Title: Zymomonas mobilis pdxH Pyridoxine/pyridoxamine 5'-phosphate oxidase

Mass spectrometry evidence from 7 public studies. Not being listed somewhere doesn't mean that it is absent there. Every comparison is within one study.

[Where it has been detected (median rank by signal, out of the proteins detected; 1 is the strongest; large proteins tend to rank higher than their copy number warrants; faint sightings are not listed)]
cultured cells | no. 220 of 1500 (7 studies, 200 to 320)

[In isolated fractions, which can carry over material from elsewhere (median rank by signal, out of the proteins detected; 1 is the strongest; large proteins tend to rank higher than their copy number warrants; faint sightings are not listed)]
cultured cells, culture medium | no. 160 of 1200 (1 study)

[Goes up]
Zymomonas mobilis ZM4 cultures grown anaerobically; 50% hydrolysate vs minimal medium: 1.6x (n=3)
Zymomonas mobilis ZM4 cultures grown anaerobically; 100% hydrolysate vs minimal medium: 1.8x (n=3)

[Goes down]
Zymomonas mobilis ZM4 cultures in minimal glucose medium; oxygen exposure for 120 min vs anaerobic time zero: 1.6x (n=3)
Zymomonas mobilis ZM4 cells grown in rich medium with glucose; aerobic vs anaerobic growth, rich medium, growth phase: 2.2x (n=3)
Zymomonas mobilis ZM4 cells grown in rich medium with glucose; aerobic vs anaerobic growth, rich medium, stationary phase: 2x (n=3)